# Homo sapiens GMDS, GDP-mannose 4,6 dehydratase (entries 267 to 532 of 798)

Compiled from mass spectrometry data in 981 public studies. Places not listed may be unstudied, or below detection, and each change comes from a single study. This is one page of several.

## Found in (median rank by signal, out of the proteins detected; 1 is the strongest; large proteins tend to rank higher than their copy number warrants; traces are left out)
Caco-2 cells	#1800 of 4900 (6 studies, 1200 to 3600)
PEER cells	#1500 of 3400 (1 study)
DU145 cells	#2000 of 6200 (2 studies, 1900 to 2100)
glioblastoma cells	#2200 of 7200 (3 studies, 1000 to 5100)
MOLT-16 cells	#1500 of 3400 (1 study)
293T cells	#1900 of 5400 (2 studies, 1800 to 2000)
MEL202 R625G-DEG cells	#2300 of 7900 (1 study)
22Rv1 cells	#2000 of 6000 (5 studies, 1800 to 3300)
MFM223 and MDA-MB-231 cells	#2200 of 6900 (1 study)
differentiated neural progenitor cells	#2000 of 5900 (1 study)
bronchoalveolar lavage fluid	#1500 of 3300 (2 studies, 1100 to 1900)
SaOS-2 cells	#1900 of 5400 (2 studies, 1400 to 2400)
bone marrow mesenchymal stromal cells	#1800 of 4800 (2 studies, 1700 to 2000)
HPAC cells	#2100 of 6100 (1 study)
dental pulp stem cells	#1700 of 4400 (1 study)
infrarenal aorta	#1300 of 2300 (1 study)
BxPC-3 cells	#1500 of 3400 (2 studies)
teratoma	#1500 of 3400 (1 study)
SNU-423 cells	#2100 of 6600 (1 study)
trophoblast stem cells	#1900 of 5200 (2 studies, 1400 to 2400)
Caco-2 cells (Homo sapiens with Severe acute respiratory syndrome coronavirus 2)	#1900 of 5200 (3 studies, 980 to 2200)
induced neurons	#2200 of 6700 (4 studies, 1800 to 3500)
organotypic epidermis	#2200 of 6700 (1 study)
EOL-1 cells	#2100 of 5900 (1 study)
HaCaT cells	#2300 of 7100 (4 studies, 1500 to 2600)
MDA-MB-231 cells	#1800 of 4500 (33 studies, middle half 1500 to 2200)
bronchial epithelial cells	#1800 of 4600 (2 studies, 1200 to 2400)
HEK293A cells	#1800 of 4400 (1 study)
WM239A cells	#2300 of 7200 (1 study)
kidney cortex	#1900 of 4600 (2 studies, 1800 to 1900)
NB4 cells	#1900 of 4900 (2 studies, 1100 to 2700)
KBM-7 cells	#2400 of 7500 (1 study)
olfactory bulb	#1600 of 3300 (1 study)
MOLM-13 cells	#2400 of 7600 (2 studies, 2300 to 2500)
pericytes	#2200 of 6500 (1 study)
carotid artery	#1300 of 2200 (1 study)
iPSC-derived neurons	#2300 of 6900 (5 studies, 790 to 2900)
prostate tumor orthograft (Homo sapiens with Mus musculus)	#1500 of 3000 (1 study)
H9 embryonic stem cells	#1900 of 4600 (1 study)
keratinocytes	#1800 of 4000 (5 studies, 1500 to 2300)
HEK293 cells	#2300 of 6700 (38 studies, middle half 1700 to 2700)
MDA-MB-415 cells	#1800 of 4000 (1 study)
HEK293T cells	#2100 of 5600 (35 studies, middle half 1800 to 2600)
metastatic tumor	#1300 of 2100 (1 study)
skin organoid epidermis	#2300 of 7100 (1 study)
iPSC-derived astrocytes	#2300 of 6900 (2 studies, 2100 to 2600)
bone marrow stromal cells	#1500 of 2800 (2 studies, 860 to 2100)
MCF10A cells	#2400 of 7200 (5 studies, 1800 to 3400)
stem cell-derived cerebral organoids	#2100 of 5600 (1 study)
MM.1S cells	#2100 of 5600 (8 studies, middle half 1800 to 2800)
medulloblastoma tumor	#2600 of 8300 (1 study)
oral squamous cell carcinoma	#1900 of 4600 (1 study)
OMM2.5 cells	#1600 of 3400 (1 study)
iPS cells	#1900 of 4300 (3 studies, 1800 to 2000)
JeKo-1 cells	#2100 of 5500 (1 study)
carotid atherosclerotic plaque	#1900 of 4400 (1 study)
pelvis	#2100 of 5400 (1 study)
femoral artery	#1700 of 3600 (1 study)
stem cell-derived cardiomyocyte aggregates	#1800 of 4000 (1 study)
skin tumor	#2300 of 6500 (1 study)
frontal cortex	#2100 of 5500 (2 studies, 2100 to 2200)
T-REx-293 cells	#2400 of 7100 (2 studies, 1700 to 3200)
honeycomb cyst airway	#1700 of 3500 (1 study)
HUVEC	#2500 of 7500 (4 studies, 1300 to 3000)
low-grade serous ovarian carcinoma cell lines	#2100 of 5500 (1 study)
endothelial cells	#1900 of 4300 (1 study)
A549 cells (Homo sapiens with Simian adenovirus Y25 with Severe acute respiratory syndrome coronavirus 2)	#2300 of 6400 (1 study)
embryonic stem cells	#2500 of 7200 (5 studies, 2200 to 2900)
OVCAR-3 cells	#2700 of 8700 (2 studies, 2200 to 3200)
limbal epithelial stem cells	#1900 of 4100 (1 study)
occipital artery	#1900 of 4200 (1 study)
Ramos cells	#2200 of 5500 (4 studies, 1600 to 2600)
peripheral blood mononuclear cells	#2300 of 6100 (4 studies, 1900 to 3600)
1BR3-hTERT cells	#2500 of 7400 (1 study)
MV4-11 cells	#2300 of 6300 (6 studies, 2100 to 3000)
memory T cells	#2200 of 5500 (1 study)
PL-21 cells	#2200 of 5700 (1 study)
pancreatic cancer cells	#2500 of 7000 (2 studies, 1200 to 3700)
AMO-1 cells	#2100 of 5300 (1 study)
white matter	#2200 of 5200 (2 studies, 1900 to 2400)
T cells	#1800 of 3500 (4 studies, 1700 to 2600)
H1299 cells	#2600 of 7500 (2 studies, 2400 to 2800)
RMG-1 cells	#1500 of 2500 (1 study)
HSB-2 cells	#1700 of 3300 (1 study)
DLD-1 cells	#2300 of 5600 (6 studies, 590 to 2400)
liver	#2100 of 4700 (19 studies, middle half 1500 to 2500)
HUVEC-CS cells	#2300 of 5900 (1 study)
mesangial cells	#2500 of 6800 (1 study)
pericytes (Homo sapiens with Human immunodeficiency virus 1 with Severe acute respiratory syndrome coronavirus 2)	#2400 of 6500 (1 study)
coronary artery endothelial cells	#2100 of 4800 (2 studies, 1900 to 2200)
ovarian tumor	#2600 of 7300 (3 studies, 1200 to 3000)
thyroid gland	#2000 of 4100 (2 studies, 1900 to 2000)
RKO cells	#2500 of 6500 (6 studies, 1700 to 2800)
T47D cells	#2300 of 5600 (5 studies, 1500 to 3600)
LM2 cells	#2600 of 7400 (1 study)
THP-1 macrophages (Homo sapiens with Vaccinia virus)	#2600 of 7200 (1 study)
ovarian clear cell carcinoma cells	#2400 of 6100 (1 study)
KMS-34 cells	#2100 of 4700 (1 study)
anterior lens capsule	#2300 of 5500 (1 study)
RS4;11 cells	#2400 of 5800 (1 study)
pericytes (Homo sapiens with Severe acute respiratory syndrome coronavirus 2)	#2500 of 6500 (1 study)
SD-1 cells	#2300 of 5700 (1 study)
left ventricle	#2400 of 6200 (3 studies, 2100 to 2500)
SUP-T1 cells	#1700 of 3100 (1 study)
ML-2 cells	#2400 of 5800 (1 study)
HL-60 cells	#1900 of 3800 (3 studies, 1200 to 2200)
embryoid bodies	#2600 of 7200 (1 study)
HAP1 cells	#2600 of 7200 (8 studies, middle half 2100 to 3500)
iPSC-derived retinal pigment epithelium	#2700 of 7600 (1 study)
cancer cell lines	#2600 of 6900 (2 studies, 2400 to 2800)
primary hepatocytes	#2300 of 5400 (2 studies, 2000 to 2600)
A549 cells (Homo sapiens with Influenza A virus)	#2900 of 8600 (3 studies, 1700 to 2900)
Huh7 cells (Homo sapiens with Severe acute respiratory syndrome coronavirus 2)	#2400 of 5900 (2 studies, 2100 to 2700)
H1792 cells	#1700 of 2900 (1 study)
NCI-H2030 cells	#2500 of 6200 (1 study)
mesenchymal stem cells	#2600 of 6900 (2 studies, 1900 to 3300)
A2780 cells	#2800 of 7600 (2 studies, 1400 to 4200)
NCH82 cells	#1600 of 2600 (1 study)
VCaP cells	#2500 of 6300 (2 studies, 2400 to 2600)
iPSC-derived dopaminergic neurons	#3000 of 8800 (1 study)
lentoid bodies	#3000 of 8700 (1 study)
HBEC3-KT cells	#2200 of 4600 (1 study)
MIA PaCa-2 cells	#2500 of 6100 (8 studies, middle half 2200 to 2900)
SK-MEL-147 cells	#2900 of 8000 (1 study)
thrombus	#1500 of 2300 (1 study)
A549 cells (Homo sapiens with Severe acute respiratory syndrome coronavirus 2)	#2400 of 5500 (2 studies, 2300 to 2400)
HFFF2 cells	#2600 of 6700 (1 study)
hippocampal graft (Homo sapiens with Mus musculus)	#2800 of 7600 (1 study)
hepatocyte spheroids	#2000 of 3700 (1 study)
urine	#1500 of 2300 (1 study)
blood neutrophils	#2000 of 3900 (6 studies, 1100 to 2300)
CD34+ bone marrow cells	#2100 of 4100 (1 study)
iPSC-derived podocytes	#1900 of 3400 (1 study)
blood platelets	#2100 of 4100 (1 study)
Huh7 xenograft tumor (Homo sapiens with Mus musculus)	#2200 of 4400 (1 study)
A673 cells	#2500 of 5900 (2 studies, 2200 to 2800)
monocytes (Homo sapiens with Zika virus)	#1700 of 2800 (1 study)
iPSC-derived midbrain dopaminergic neurons	#2700 of 6800 (2 studies, 1500 to 3900)
UM-UC-3 cells	#2300 of 5200 (1 study)
bronchial epithelial cells (Homo sapiens with Severe acute respiratory syndrome-related coronavirus)	#2400 of 5400 (1 study)
OCI-AML5 cells	#2500 of 5900 (1 study)
HPNE cells	#2300 of 4900 (1 study)
KYSE-270 cells	#3000 of 8300 (1 study)
monocyte-derived macrophages	#2500 of 5800 (3 studies, 2400 to 2500)
A549 cells	#2800 of 7200 (19 studies, middle half 2200 to 3100)
MRC-5 cells	#2500 of 5900 (1 study)
N/TERT keratinocytes	#2300 of 4700 (1 study)
skeletal muscle myotubes	#1900 of 3400 (2 studies, 1600 to 2300)
MCF7-TR cells	#1900 of 3100 (1 study)
Huh-7 Lunet cells	#1700 of 2700 (1 study)
pancreatic stellate cells	#2200 of 4200 (1 study)
AML blasts	#2500 of 5800 (2 studies, 2500 to 2600)
bronchial epithelial cells (Homo sapiens with Severe acute respiratory syndrome coronavirus 2)	#2500 of 5400 (1 study)
T24 cells	#3000 of 7700 (2 studies, 2900 to 3000)
H4 cells	#2400 of 5100 (1 study)
skin fibroblasts	#2400 of 5000 (4 studies, 2000 to 2800)
K562 cells	#2800 of 6900 (16 studies, middle half 2600 to 3700)
cerebral cortex	#2500 of 5500 (4 studies, 1800 to 2800)
Purkinje cells	#2000 of 3400 (1 study)
trophectoderm-like cells	#3100 of 8600 (1 study)
Mono-Mac-6 cells	#2600 of 6000 (1 study)
pleura	#2500 of 5500 (1 study)
MRC-5 cells (Homo sapiens with Simian adenovirus Y25 with Severe acute respiratory syndrome coronavirus 2)	#2600 of 5900 (1 study)
HT-1080 cells	#2400 of 5000 (5 studies, 1500 to 2500)
bladder cancer cell lines	#2400 of 4900 (1 study)
NCI-H660 cells	#3300 of 9500 (1 study)
cervical squamous cell carcinoma cells	#2700 of 6300 (1 study)
hepatic progenitor cells	#2000 of 3400 (1 study)
MM6 cells	#2600 of 5900 (1 study)
CD4+ CAR-T cells	#2500 of 5100 (1 study)
neutrophils	#1900 of 3000 (3 studies, 560 to 2100)
podocytes	#1900 of 2900 (1 study)
LUHMES cells	#2400 of 4700 (2 studies, 2200 to 2500)
3D bone model	#2000 of 3300 (1 study)
A-498 cells	#3000 of 7400 (1 study)
IMR-90 cells	#3000 of 7500 (1 study)
peripheral blood leukemia cells	#2600 of 5600 (3 studies, 2300 to 3600)
neurons	#2600 of 5800 (1 study)
medulloblastoma	#3100 of 7700 (2 studies, 2500 to 3600)
vertebra	#2600 of 5700 (1 study)
HMC3 cells	#3100 of 8100 (2 studies, 2800 to 3500)
dermal microvascular endothelial cells	#2900 of 6700 (2 studies, 2600 to 3100)
JJN-3 cells	#3200 of 8400 (1 study)
SiHa cells (Homo sapiens with Human papillomavirus type 16)	#2200 of 3900 (1 study)
HPB-ALL cells	#2000 of 3200 (1 study)
iPSC-derived cardioids	#2400 of 4600 (1 study)
double-positive cells	#2700 of 5800 (1 study)
astrocytes	#2400 of 4800 (2 studies, 1900 to 3000)
brainstem	#2200 of 4000 (1 study)
bile duct	#2400 of 4600 (1 study)
CD8+ T cells	#1900 of 2900 (1 study)
MUTZ-3 cells	#2300 of 4200 (1 study)
monocytes	#2000 of 3000 (2 studies, 1700 to 2200)
KGN cells	#2400 of 4600 (2 studies, 1900 to 2900)
Expi293F cells	#2100 of 3400 (1 study)
HFF-1 cells	#3000 of 7200 (2 studies, 3000 to 3100)
U2OS cells	#3000 of 7000 (10 studies, middle half 2700 to 3600)
A375 cells	#2800 of 6100 (11 studies, middle half 2200 to 3100)
cortical organoids	#2500 of 4900 (3 studies, 2300 to 2900)
left atrium	#2600 of 5300 (1 study)
Burkitt lymphoma tumor	#2500 of 4900 (1 study)
iPSC-derived cardiac cells	#3000 of 6800 (1 study)
KCNR cells	#3400 of 8700 (1 study)
diffuse intrinsic pontine glioma cells	#2200 of 3800 (1 study)
amniotic fluid cells	#1900 of 2700 (1 study)
right atrium	#2600 of 5200 (2 studies, 2500 to 2800)
HEL92.1.7 cells	#2800 of 5800 (1 study)
brain microvascular endothelial cells	#2600 of 5100 (4 studies, 2400 to 3600)
aortic valve	#2200 of 3800 (1 study)
perirhinal cortex	#2500 of 4900 (1 study)
epidermis of skin equivalent	#2200 of 3700 (1 study)
OCI-Ly1 cells	#3200 of 7900 (1 study)
iPSC-derived cardiomyocyte differentiation culture	#2400 of 4400 (1 study)
pheochromocytoma cells	#2200 of 3600 (1 study)
KURAMOCHI cells	#2600 of 5100 (1 study)
myoblasts	#2100 of 3400 (1 study)
lung microvascular endothelial cells	#2500 of 4600 (1 study)
pluripotent stem cells	#2800 of 5600 (1 study)
brain	#2600 of 5100 (3 studies, 1600 to 3000)
RERF-LC-KJ cells	#2100 of 3300 (1 study)
CA1 region of hippocampus	#2700 of 5300 (1 study)
SET-2 cells	#2900 of 5900 (1 study)
Hs 578T cells	#2800 of 5600 (2 studies, 1700 to 3900)
BJ-5ta cells	#3000 of 6400 (1 study)
HFFF-TERT fibroblasts	#3100 of 6900 (2 studies, 3000 to 3200)
SK-MEL-239 cells	#2600 of 4700 (1 study)
JHOC-5 cells	#3100 of 6900 (2 studies)
GSC456 glioblastoma stem cells	#3100 of 7000 (1 study)
head and neck squamous cell carcinoma tumor	#3600 of 9200 (1 study)
HCCLM3 cells	#2900 of 5800 (1 study)
HCC1937 cells	#2400 of 4100 (1 study)
SW48 cells	#2200 of 3400 (1 study)
tonsil	#2700 of 5000 (1 study)
ChiPS4 cells	#2300 of 3900 (1 study)
myoblasts (Homo sapiens with Zika virus)	#2200 of 3300 (1 study)
MelJuSo cells	#3100 of 6700 (1 study)
coronary artery smooth muscle cells	#2400 of 3800 (1 study)
NCI-H23 cells	#3000 of 6100 (2 studies, 1900 to 4000)
SH-SY5Y cells	#3400 of 8000 (10 studies, middle half 3000 to 3800)
UPMM2 cells	#2100 of 3000 (1 study)
fibroblasts	#3100 of 6800 (5 studies, 1800 to 4500)
hepatocytes	#2400 of 4000 (4 studies, 1600 to 2800)
subcutaneous adipose tissue	#2700 of 4800 (2 studies, 2300 to 3000)
urinary bladder	#2600 of 4600 (1 study)
iPSC-derived myoblasts	#2900 of 5700 (1 study)
LPS141 cells	#3100 of 6600 (1 study)
low-density neutrophils	#2200 of 3200 (1 study)
stem cell-derived islets	#2700 of 4700 (1 study)
NCI-H292 cells	#3000 of 6000 (1 study)
LM3 cells	#2800 of 5300 (1 study)
hESC-derived organoids	#3300 of 7200 (1 study)
BT-20 cells	#3000 of 6000 (2 studies, 2500 to 3500)
LX-2 cells	#3300 of 7300 (2 studies, 2600 to 4000)
IMR-32 cells	#2200 of 3200 (1 study)
Flp-In T-REx 293 cells	#3600 of 8300 (1 study)
SUM159PT cells	#2900 of 5600 (5 studies, 2000 to 3300)
HEK293T cells (Homo sapiens with Severe acute respiratory syndrome coronavirus 2)	#2800 of 5200 (1 study)
platelets	#2400 of 3800 (2 studies, 2200 to 2600)
SK-N-BE(2) cells	#3400 of 7600 (1 study)
HFFF-TERT fibroblasts (Homo sapiens with Vaccinia virus)	#3300 of 6900 (2 studies, 3000 to 3500)
dermal fibroblasts	#3200 of 6400 (3 studies, 3100 to 3900)
OV231 cells	#3400 of 7200 (1 study)
iPSC-derived midbrain progenitor cells	#3300 of 6700 (1 study)
telencephalic organoids	#3100 of 5900 (1 study)
iPSC-derived microglia	#3300 of 6700 (2 studies, 3300 to 3400)
SCC13 cells	#2700 of 4400 (1 study)